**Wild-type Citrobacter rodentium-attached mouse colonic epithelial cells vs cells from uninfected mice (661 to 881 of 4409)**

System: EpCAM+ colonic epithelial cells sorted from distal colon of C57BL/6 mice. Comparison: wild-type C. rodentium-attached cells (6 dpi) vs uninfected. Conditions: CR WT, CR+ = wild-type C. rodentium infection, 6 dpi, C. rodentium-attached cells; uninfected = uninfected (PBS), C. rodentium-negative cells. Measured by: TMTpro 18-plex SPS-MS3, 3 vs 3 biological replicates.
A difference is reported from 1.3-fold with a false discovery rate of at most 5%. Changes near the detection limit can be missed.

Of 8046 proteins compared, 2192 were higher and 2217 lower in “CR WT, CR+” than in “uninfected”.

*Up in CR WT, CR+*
Gene	Accession	Protein name	Fold
ROD_46301	D2TP92	Transcriptional regulator	18x
slyD	D2TMF1	Peptidyl-prolyl cis-trans isomerase	18x
rplM	D2TP54	50S ribosomal protein L13	18x
hemY	D2TV28	Porphyrin biosynthetic protein	18x
adhE	D2TL76	Aldehyde-alcohol dehydrogenase	18x
folE	D2TRI2	GTP cyclohydrolase 1	18x
minE	D2TM18	Cell division topological specificity factor	18x
gltL	D2TNG9	Glutamate/aspartate ABC transporter, ATP-binding protein	18x
carB	D2TGM0	Carbamoyl-phosphate synthase large chain	18x
fusA	D2TMG0	Elongation factor G	18x
tufA	D2TMG1	Elongation factor Tu	18x
pmbA	D2TN70	Putative modulator of DNA gyrase	18x
rbsB	D2TH86	D-ribose ABC transporter, substrate-binding protein	18x
mgtA	D2TNX4	Magnesium-transporting ATPase, P-type 1	18x
gltA	D2TPC5	Citrate synthase	18x
ROD_08791	D2TR68	Epimerase domain-containing protein	18x
gltX	D2TIK1	Glutamate--tRNA ligase	18x
eno	D2TKJ4	Enolase	18x
dacA	D2TNF6	serine-type D-Ala-D-Ala carboxypeptidase	18x
upp	D2TTC5	Uracil phosphoribosyltransferase	18x
mdoG	D2TT55	Glucans biosynthesis protein G	18x
glnA	D2TUX1	Glutamine synthetase	18x
ppiD	D2TLR7	Peptidyl-prolyl cis-trans isomerase D	17x
sfcA	D2TJA6	NAD-dependent malic enzyme	17x
purH	D2TTF2	Bifunctional purine biosynthesis protein PurH	17x
ubiK	D2TRP1	Ubiquinone biosynthesis accessory factor UbiK	17x
ydfG	D2TIC5	NADP-dependent L-serine/L-allo-threonine dehydrogenase	17x
pstS	D2THB1	Phosphate-binding protein PstS	17x
atpH	D2THA3	ATP synthase subunit delta	17x
ugpB	D2TLJ1	Glycerol-3-phosphate ABC transporter,substrate-binding protein	17x
rpsE	D2TN84	30S ribosomal protein S5	17x
ompT	D2TNS3	Protease 7	17x
thrC	D2TGI0	Threonine synthase	17x
ROD_47691	D2TQY9	LysR-family transcriptional regulator	17x
katE	D2TGS4	Catalase	17x
thrS	D2TGT7	Threonine--tRNA ligase	17x
secB	D2TIZ3	Protein-export protein SecB	17x
ROD_50251	D2TSX6	Probable Fe(2+)-trafficking protein	17x
ROD_05291	D2TLU8	Nucleoid-associated protein ROD_05291	17x
pepA	D2TNY7	Probable cytosol aminopeptidase	17x
mreB	D2TND1	Cell shape-determining protein MreB	17x
ssuD1	D2TS72	Alkanesulfonate monooxygenase	17x
ROD_p2261	D2TVC8	Putative exported protein	17x
trpS	D2TLQ4	Tryptophan--tRNA ligase	17x
ROD_00481	D2TGM5	ISCro4 transposase	17x
rpsF	D2TN32	30S ribosomal protein S6	17x
pflB	D2TS40	Formate acetyltransferase	17x
rplF	D2TN82	50S ribosomal protein L6	17x
iclR	D2TSQ3	Acetate operon repressor	17x
secY	D2TN87	Protein translocase subunit SecY	17x
leuS	D2TNG7	Leucine--tRNA ligase	17x
ssuA	D2TS73	Putative aliphatic sulfonates ABC transporter,substrate-binding protein	17x
proX	D2TLH1	Glycine betaine/L-proline ABC transporter,substrate-binding protein	17x
sucC	D2TPD2	Succinate--CoA ligase	17x
dcrB	D2TKS8	Inner membrane lipoprotein DcrB	17x
ligA	D2TSE9	DNA ligase	17x
gpmA	D2TPF5	2,3-bisphosphoglycerate-dependent phosphoglycerate mutase	17x
ribE	D2THH6	Riboflavin synthase	17x
yidC	D2THC2	Membrane protein insertase YidC	17x
ROD_49501	D2TSR8	Transposase	17x
tehB	D2TJF2	Tellurite resistance protein	17x
eco	D2TSC1	Ecotin	17x
ROD_18361	D2TM14	Putative hydrolase	17x
osmY	D2TRY4	Osmotically-inducible protein Y	17x
galM	D2TPG0	Aldose 1-epimerase	17x
rbfA	D2TQ07	Ribosome-binding factor A	17x
frdA	D2TMB5	Fumarate reductase flavoprotein subunit	17x
mipA	D2TUI1	MltA-interacting protein	17x
rplE	D2TMJ5	50S ribosomal protein L5	17x
ROD_31501	D2TM65	Putative exported protein	16x
ROD_42051	D2TIZ1	Putative rhodanase-like exported protein	16x
rplB	D2TMI6	50S ribosomal protein L2	16x
gltI	D2TNH2	Glutamate/aspartate ABC transporter,substrate-binding protein	16x
ispB	D2TP95	Octaprenyl-diphosphate synthase	16x
hslU	D2TU53	ATP-dependent protease ATPase subunit HslU	16x
trpE	D2TL49	Anthranilate synthase component 1	16x
accC	D2TNC5	Biotin carboxylase	16x
dcp	D2TIC6	Dipeptidyl carboxypeptidase II	16x
selB	D2TJS6	Selenocysteine-specific elongation factor	16x
gldA	D2TTK3	Glycerol dehydrogenase	16x
phoA	D2TKW7	Alkaline phosphatase	16x
xthA	D2TGQ7	Exodeoxyribonuclease III	16x
rlpA	D2TNF7	Endolytic peptidoglycan transglycosylase RlpA	16x
pspA	D2TKB9	Phage shock protein A	16x
carA	D2TGL9	Carbamoyl-phosphate synthase small chain	16x
secA	D2TGN5	Protein translocase subunit SecA	16x
accA	D2TI72	Acetyl-coenzyme A carboxylase carboxyl transferase subunit alpha	16x
exbB	D2TQX6	Biopolymer transport protein ExbB	16x
sucA	D2TPD0	oxoglutarate dehydrogenase (succinyl-transferring)	16x
galK	D2TPG1	Galactokinase	16x
tauD	D2TKV4	Alpha-ketoglutarate-dependent taurine dioxygenase	16x
purM	D2TTC6	Phosphoribosylformylglycinamidine cyclo-ligase	16x
ROD_45631	D2TNC9	Putative zinc-binding dehydrogenase	16x
fabH	D2TTS5	Beta-ketoacyl-[acyl-carrier-protein] synthase III	16x
nuoI	D2TH20	NADH-quinone oxidoreductase subunit I	16x
acs	D2TPY4	Acetyl-coenzyme A synthetase	16x
escF	D2TKD9	T3SS structural protein EscF	16x
phoP	D2TUC9	Two-component response regulator	16x
ROD_05481	D2TLW7	Putative short chain dehydrogenase	16x
sspA	D2TP56	Stringent starvation protein A	16x
ROD_50771	D2TTP4	Putative exported protein	16x
dapD	D2TI53	2,3,4,5-tetrahydropyridine-2,6-dicarboxylate N-succinyltransferase	16x
tsf	D2TI57	Elongation factor Ts	16x
ROD_05471	D2TLW6	Thioredoxin-like protein	16x
hpt	D2THE2	Hypoxanthine phosphoribosyltransferase	16x
dps	D2TQC5	DNA protection during starvation protein	16x
clpA	D2TR81	ATP-dependent Clp protease ATP-binding subunit	16x
rluC	D2TTS0	Pseudouridine synthase	16x
rpoA	D2TN92	DNA-directed RNA polymerase subunit alpha	16x
dsbC	D2TS21	Thiol:disulfide interchange protein	16x

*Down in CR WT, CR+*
Gene	Accession	Protein name	Fold
Vps35l	Q8BWQ6	VPS35 endosomal protein-sorting factor-like	2.5x
Myf6	P15375	Myogenic factor 6	2.5x
Eif4g2	Q62448	Eukaryotic translation initiation factor 4 gamma 2	2.5x
Arhgap1	Q5FWK3	Rho GTPase-activating protein 1	2.5x
Tmem82	Q8R115	Transmembrane protein 82	2.5x
Mtpn	P62774	Myotrophin	2.5x
Slc39a5	Q9D856	Zinc transporter ZIP5	2.5x
Armt1	A6H630	Damage-control phosphatase ARMT1	2.5x
Tst	P52196	Thiosulfate sulfurtransferase	2.5x
Ahcy	P50247	Adenosylhomocysteinase	2.5x
Siae	P70665	Sialate O-acetylesterase	2.5x
Dusp3	Q9D7X3	Dual specificity protein phosphatase 3	2.5x
Slk	O54988	STE20-like serine/threonine-protein kinase	2.5x
Trim2	Q9ESN6	Tripartite motif-containing protein 2	2.5x
Ubxn1	Q922Y1	UBX domain-containing protein 1	2.5x
Hmga2	P52927	High mobility group protein HMGI-C	2.5x
Akap10	O88845	A-kinase anchor protein 10, mitochondrial	2.5x
Hk2	O08528	Hexokinase-2	2.5x
Trim16	Q99PP9	Tripartite motif-containing protein 16	2.5x
Aldh6a1	Q9EQ20	Methylmalonate-semialdehyde/malonate-semialdehyde dehydrogenase [acylating], mitochondrial	2.5x
Vps26c	O35075	Vacuolar protein sorting-associated protein 26C	2.5x
Acot6	Q32Q92	Acyl-coenzyme A thioesterase 6	2.5x
P06330	P06330	Ig heavy chain V region AC38 205.12	2.5x
Otc	P11725	Ornithine transcarbamylase, mitochondrial	2.5x
Lyplal1	Q3UFF7	Lysophospholipase-like protein 1	2.5x
Nedd4l	Q8CFI0	E3 ubiquitin-protein ligase NEDD4-like	2.5x
Nr1d1	Q3UV55	Nuclear receptor subfamily 1 group D member 1	2.5x
Acot2	Q9QYR9	Acyl-coenzyme A thioesterase 2, mitochondrial	2.5x
Fblim1	Q71FD7	Filamin-binding LIM protein 1	2.5x
Cryzl2	Q3UNZ8	Quinone oxidoreductase-like protein 2	2.5x
Fahd1	Q8R0F8	Oxaloacetate tautomerase FAHD1, mitochondrial	2.5x
Arih2	Q9Z1K6	E3 ubiquitin-protein ligase ARIH2	2.5x
Stard10	Q9JMD3	START domain-containing protein 10	2.5x
Clic1	Q9Z1Q5	Chloride intracellular channel protein 1	2.5x
Map2k2	Q63932	Dual specificity mitogen-activated protein kinase kinase 2	2.5x
Glul	P15105	Glutamine synthetase	2.5x
Clic6	Q8BHB9	Chloride intracellular channel protein 6	2.5x
Pak2	Q8CIN4	Serine/threonine-protein kinase PAK 2	2.5x
P33monox	Q9DBN4	Putative monooxygenase p33MONOX	2.4x
Clybl	Q8R4N0	Citramalyl-CoA lyase, mitochondrial	2.4x
Sephs2	P97364	Selenide, water dikinase 2	2.4x
Casp1	P29452	Caspase-1	2.4x
Tes	P47226	Testin	2.4x
Apeh	Q8R146	Acylamino-acid-releasing enzyme	2.4x
Glo1	Q9CPU0	Lactoylglutathione lyase	2.4x
Ripk1	Q60855	Receptor-interacting serine/threonine-protein kinase 1	2.4x
Adsl	P54822	Adenylosuccinate lyase	2.4x
Ptn	P63089	Pleiotrophin	2.4x
Cdk5	P49615	Cyclin-dependent kinase 5	2.4x
Nampt	Q99KQ4	Nicotinamide phosphoribosyltransferase	2.4x
Adck5	Q80V03	Uncharacterized aarF domain-containing protein kinase 5	2.4x
Tpi1	P17751	Triosephosphate isomerase	2.4x
Epb41l1	Q9Z2H5	Band 4.1-like protein 1	2.4x
Pde7a	P70453	High affinity 3',5'-cyclic-AMP phosphodiesterase 7A	2.4x
Ssu72	Q9CY97	RNA polymerase II subunit A C-terminal domain phosphatase SSU72	2.4x
Hprt1	P00493	Hypoxanthine-guanine phosphoribosyltransferase	2.4x
Pdgfrb	P05622	Platelet-derived growth factor receptor beta	2.4x
Qdpr	Q8BVI4	Dihydropteridine reductase	2.4x
Pccb	Q99MN9	Propionyl-CoA carboxylase beta chain, mitochondrial	2.4x
Ahcyl2	Q68FL4	Putative adenosylhomocysteinase 3	2.4x
Inpp4b	Q6P1Y8	Type II inositol 3,4-bisphosphate 4-phosphatase	2.4x
Q922M7	Q922M7	Ashwin	2.4x
Gprin3	Q8BWS5	G protein-regulated inducer of neurite outgrowth 3	2.4x
Gpi	P06745	Glucose-6-phosphate isomerase	2.4x
S100a13	P97352	Protein S100-A13	2.4x
Nfkb1	P25799	Nuclear factor NF-kappa-B p105 subunit	2.4x
Sub1	P11031	Activated RNA polymerase II transcriptional coactivator p15	2.4x
Eps8l3	Q91WL0	Epidermal growth factor receptor kinase substrate 8-like protein 3	2.4x
Cdkn1b	P46414	Cyclin-dependent kinase inhibitor 1B	2.4x
Casp6	O08738	Caspase-6	2.4x
Dcun1d1	Q9QZ73	DCN1-like protein 1	2.4x
Ywhab	Q9CQV8	14-3-3 protein beta/alpha	2.4x
Mapre2	Q8R001	Microtubule-associated protein RP/EB family member 2	2.4x
Trpv3	Q8K424	Transient receptor potential cation channel subfamily V member 3	2.4x
Nckap1	P28660	Nck-associated protein 1	2.4x
Arfgef1	G3X9K3	Brefeldin A-inhibited guanine nucleotide-exchange protein 1	2.4x
Phpt1	Q9DAK9	14 kDa phosphohistidine phosphatase	2.4x
Pla2g15	Q8VEB4	Lysosomal phospholipase A and acyltransferase	2.4x
Maoa	Q64133	Amine oxidase [flavin-containing] A	2.4x
Dcxr	Q91X52	L-xylulose reductase	2.4x
Ptpn6	P29351	Tyrosine-protein phosphatase non-receptor type 6	2.4x
Rbm47	Q91WT8	RNA-binding protein 47	2.4x
Sirt3	Q8R104	NAD-dependent protein deacetylase sirtuin-3	2.4x
Ces2a	Q8QZR3	Pyrethroid hydrolase Ces2a	2.4x
Pdlim1	O70400	PDZ and LIM domain protein 1	2.4x
Niban1	Q3UW53	Protein Niban 1	2.4x
Pgd	Q9DCD0	6-phosphogluconate dehydrogenase, decarboxylating	2.3x
Sowahc	Q8C0J6	Ankyrin repeat domain-containing protein SOWAHC	2.3x
Hmgb3	O54879	High mobility group protein B3	2.3x
Cab39	Q06138	Calcium-binding protein 39	2.3x
Sh3gl2	Q62420	Endophilin-A1	2.3x
Shtn1	Q8K2Q9	Shootin-1	2.3x
Sh2b1	Q91ZM2	SH2B adapter protein 1	2.3x
Hscb	Q8K3A0	Iron-sulfur cluster co-chaperone protein HscB	2.3x
Gys1	Q9Z1E4	Glycogen [starch] synthase, muscle	2.3x
Osbpl2	Q8BX94	Oxysterol-binding protein-related protein 2	2.3x
Czib	Q8BHG2	CXXC motif containing zinc binding protein	2.3x
Ptk2b	Q9QVP9	Protein-tyrosine kinase 2-beta	2.3x
Appl2	Q8K3G9	DCC-interacting protein 13-beta	2.3x
Dusp23	Q6NT99	Dual specificity protein phosphatase 23	2.3x
Mapk3	Q63844	Mitogen-activated protein kinase 3	2.3x
Lgals3	P16110	Galectin-3	2.3x
Esd	Q9R0P3	S-formylglutathione hydrolase	2.3x
Vwa8	Q8CC88	von Willebrand factor A domain-containing protein 8	2.3x
Apex1	P28352	DNA repair nuclease/redox regulator APEX1	2.3x
Tmem143	Q8VD26	Transmembrane protein 143	2.3x
Ptges3	Q9R0Q7	Prostaglandin E synthase 3	2.3x
Ptpn9	O35239	Tyrosine-protein phosphatase non-receptor type 9	2.3x
Urod	P70697	Uroporphyrinogen decarboxylase	2.3x
Cisd3	B1AR13	CDGSH iron-sulfur domain-containing protein 3, mitochondrial	2.3x
Snx3	O70492	Sorting nexin-3	2.3x